BioID proximity proteome of the cap-adjacent m6Am methyltransferase PCIF1 (CAPAM) in human HEK293 T-REx Flp-In cells, compared with BirA* alone

PCIF1, also called CAPAM, methylates the first transcribed adenosine next to the mRNA cap, forming m6Am. It binds the Ser5-phosphorylated C-terminal domain of RNA polymerase II. Human HEK293 T-REx Flp-In cells carrying a doxycycline-inducible BirA*-PCIF1 fusion were induced and given biotin for 24 h, and proteins near the bait were captured on streptavidin beads. The comparison is with cells expressing unfused, mostly cytoplasmic BirA*.

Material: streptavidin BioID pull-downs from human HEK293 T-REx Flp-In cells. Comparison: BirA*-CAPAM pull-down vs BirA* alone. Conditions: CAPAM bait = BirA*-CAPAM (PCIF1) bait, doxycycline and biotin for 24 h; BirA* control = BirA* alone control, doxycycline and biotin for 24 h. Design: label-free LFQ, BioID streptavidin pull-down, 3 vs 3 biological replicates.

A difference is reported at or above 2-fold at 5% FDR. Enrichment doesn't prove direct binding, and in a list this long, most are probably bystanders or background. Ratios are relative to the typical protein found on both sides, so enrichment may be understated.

Of 845 proteins tested, 130 were enriched.

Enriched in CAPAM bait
gene,name,factor,replicates agreeing
POLR2A,DNA-directed RNA polymerase II subunit RPB1,190x,3/3
SETD1A,Histone-lysine N-methyltransferase SETD1A,42x,3/3
GON4L,GON-4-like protein,31x,3/3
NCOR2,Nuclear receptor corepressor 2,25x,3/3
ZNF609,Zinc finger protein 609,11x,3/3
CDC73,Parafibromin,7.5x,3/3
YEATS2,YEATS domain-containing protein 2,5.7x,3/3
CPSF7,Cleavage and polyadenylation specificity factor subunit 7,5.3x,3/3
ZNF608,Zinc finger protein 608,5x,3/3
RPL39P5/RPL39,Putative ribosomal protein eL39-like 5,5x,3/3
RPL37,Large ribosomal subunit protein eL37,4.6x,3/3
KMT2D,Histone-lysine N-methyltransferase 2D,4.5x,3/3
CREBBP,CREB-binding protein,4.1x,3/3
SCAF8,SR-related and CTD-associated factor 8,3.9x,3/3
TTF1,Transcription termination factor 1,3.8x,3/3
SRCAP,Helicase SRCAP,3.8x,3/3
NELFA,Negative elongation factor A,3.8x,3/3
SUPT5H,Transcription elongation factor SPT5,3.7x,3/3
BCOR,BCL-6 corepressor,3.7x,3/3
GTF3C4,General transcription factor 3C polypeptide 4,3.5x,3/3
CASP8AP2,CASP8-associated protein 2,3.5x,3/3
CDK13,Cyclin-dependent kinase 13,3.5x,3/3
WAC,WW domain-containing adapter protein with coiled-coil,3.5x,3/3
TFAP2A,Transcription factor AP-2-alpha,3.4x,3/3
CCNT1,Cyclin-T1,3.1x,3/3
SETX,Probable helicase senataxin,3.1x,3/3
TRIM33,E3 ubiquitin-protein ligase TRIM33,3x,3/3
ZMYM4,Zinc finger MYM-type protein 4,3x,3/3
MCCC1,"Methylcrotonoyl-CoA carboxylase subunit alpha, mitochondrial",3x,3/3
SCAF1,"Splicing factor, arginine/serine-rich 19",2.9x,3/3
SBNO1,Protein strawberry notch homolog 1,2.9x,3/3
RPRD2,Regulation of nuclear pre-mRNA domain-containing protein 2,2.9x,3/3
ARID3B,AT-rich interactive domain-containing protein 3B,2.9x,3/3
DIDO1,Death-inducer obliterator 1,2.9x,3/3
TLE3,Transducin-like enhancer protein 3,2.9x,3/3
ZCCHC17,Zinc finger CCHC domain-containing protein 17,2.8x,3/3
RBM15,RNA-binding protein 15,2.8x,3/3
RPL10/RPL10L,Large ribosomal subunit protein uL16,2.7x,3/3
PCCA,"Propionyl-CoA carboxylase alpha chain, mitochondrial",2.7x,3/3
PRKDC,DNA-dependent protein kinase catalytic subunit,2.7x,3/3
JMJD1C,Probable JmjC domain-containing histone demethylation protein 2C,2.6x,3/3
NKRF,NF-kappa-B-repressing factor,2.6x,3/3
RPL27,Large ribosomal subunit protein eL27,2.6x,3/3
ICE1,Little elongation complex subunit 1,2.6x,3/3
ARID1A,AT-rich interactive domain-containing protein 1A,2.5x,3/3
LYAR,Cell growth-regulating nucleolar protein,2.5x,3/3
PRPF8,Pre-mRNA-processing-splicing factor 8,2.4x,3/3
PCF11,Pre-mRNA cleavage complex 2 protein Pcf11,2.4x,3/3
CIC,Protein capicua homolog,2.3x,3/3
ARID1B,AT-rich interactive domain-containing protein 1B,2.3x,3/3
CLSPN,Claspin,2.3x,3/3
DOT1L,"Histone-lysine N-methyltransferase, H3 lysine-79 specific",2.3x,3/3
RPS23,Small ribosomal subunit protein uS12,2.3x,3/3
RPL8,Large ribosomal subunit protein uL2,2.3x,3/3
PRDM2,PR domain zinc finger protein 2,2.3x,3/3
NCOR1,Nuclear receptor corepressor 1,2.2x,3/3
SETD2,Histone-lysine N-methyltransferase SETD2,2.2x,3/3
ZNF703,Zinc finger protein 703,2.2x,3/3
RPS6,Small ribosomal subunit protein eS6,2.2x,3/3
RBM12,RNA-binding protein 12,2.1x,3/3
RPL26,Large ribosomal subunit protein uL24,2.1x,3/3
ICE2,Little elongation complex subunit 2,2.1x,3/3
TSHZ3,Teashirt homolog 3,2.1x,3/3
HIVEP1,Zinc finger protein 40,2.1x,3/3
TUBB4B,Tubulin beta-4B chain,2.1x,2/2
INTS12,Integrator complex subunit 12,2.1x,3/3
RPL34,Large ribosomal subunit protein eL34,2.1x,3/3
RPL11,Large ribosomal subunit protein uL5,2.1x,3/3
GSE1,Genetic suppressor element 1,2.1x,3/3
SCAF4,SR-related and CTD-associated factor 4,2.1x,3/3
TAF1/TAF1L,Transcription initiation factor TFIID subunit 1,2.1x,3/3
PAF1,RNA polymerase II-associated factor 1 homolog,2.1x,3/3
RPL13A,Large ribosomal subunit protein uL13,2x,3/3
RPL18,Large ribosomal subunit protein eL18,2x,3/3
WDR33,pre-mRNA 3' end processing protein WDR33,2x,3/3
CHD8,Chromodomain-helicase-DNA-binding protein 8,2x,3/3

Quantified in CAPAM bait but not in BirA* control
gene,name,replicates detected
PCIF1,mRNA (2'-O-methyladenosine-N(6)-)-methyltransferase,3/3
DDX54,ATP-dependent RNA helicase DDX54,3/3
CRAMP1,Protein cramped-like,3/3
SETD1B,Histone-lysine N-methyltransferase SETD1B,3/3
RPS4X/RPS4Y2,"Small ribosomal subunit protein eS4, X isoform",3/3
PHRF1,PHD and RING finger domain-containing protein 1,3/3
RPL22,Large ribosomal subunit protein eL22,3/3
ZNF768,Zinc finger protein 768,3/3
RPL15,Large ribosomal subunit protein eL15,3/3
RPL21,Large ribosomal subunit protein eL21,3/3
RPS15A,Small ribosomal subunit protein uS8,3/3
KHDRBS1,"KH domain-containing, RNA-binding, signal transduction-associated protein 1",3/3
LEO1,RNA polymerase-associated protein LEO1,3/3
NCOA2,Nuclear receptor coactivator 2,3/3
GAPDH,Glyceraldehyde-3-phosphate dehydrogenase,3/3
RNF20,E3 ubiquitin-protein ligase BRE1A,3/3
ACACB,Acetyl-CoA carboxylase 2,3/3
ZNF217,Zinc finger protein 217,3/3
CASZ1,Zinc finger protein castor homolog 1,3/3
HMGA1,High mobility group protein HMG-I/HMG-Y,3/3
FBRS,Probable fibrosin-1,3/3
PRPF6,Pre-mRNA-processing factor 6,3/3
GNB4/GNB2/GNB1,Guanine nucleotide-binding protein subunit beta-4,3/3
RNF8,E3 ubiquitin-protein ligase RNF8,3/3
VIRMA,Protein virilizer homolog,3/3
SIN3A,Paired amphipathic helix protein Sin3a,3/3
PPIL2,RING-type E3 ubiquitin-protein ligase PPIL2,3/3
HEXIM1,Protein HEXIM1,3/3
CLTC,Clathrin heavy chain 1,3/3
RPL28,Large ribosomal subunit protein eL28,3/3
PHF8,Histone lysine demethylase PHF8,3/3
ZNF776,Zinc finger protein 776,3/3
RPL37A,Large ribosomal subunit protein eL43,3/3
CTR9,RNA polymerase-associated protein CTR9 homolog,3/3
DHX8,ATP-dependent RNA helicase DHX8,3/3
CCDC71,Coiled-coil domain-containing protein 71,3/3
MCM3AP,Germinal-center associated nuclear protein,3/3
ZFHX4,Zinc finger homeobox protein 4,3/3
SIN3B,Paired amphipathic helix protein Sin3b,3/3
CIR1,Corepressor interacting with RBPJ 1,3/3
BCL9,B-cell CLL/lymphoma 9 protein,3/3
TLE1,Transducin-like enhancer protein 1,3/3
RPL10A,Large ribosomal subunit protein uL1,3/3
ABCE1,ATP-binding cassette sub-family E member 1,3/3
IRF2BP1,Interferon regulatory factor 2-binding protein 1,3/3
SRRT,Serrate RNA effector molecule homolog,3/3
C11orf98,Uncharacterized protein C11orf98,3/3
ARID5B,AT-rich interactive domain-containing protein 5B,3/3
MTREX,Exosome RNA helicase MTR4,3/3
TCF3,Transcription factor E2-alpha,3/3
ZFHX3,Zinc finger homeobox protein 3,3/3
ARK2N,Protein ARK2N,3/3
SMARCC1,SWI/SNF complex subunit SMARCC1,3/3
ELF1,ETS-related transcription factor Elf-1,3/3

The largest RNA polymerase II subunit POLR2A has the highest measured fold change. Transcription elongation and chromatin factors are also enriched, among them the PAF1 complex (CDC73, PAF1, LEO1), NELFA, SUPT5H, CCNT1, CDK13 and SETD1A. Because the control ligase is largely cytoplasmic, nuclear proteins in general tend to look enriched.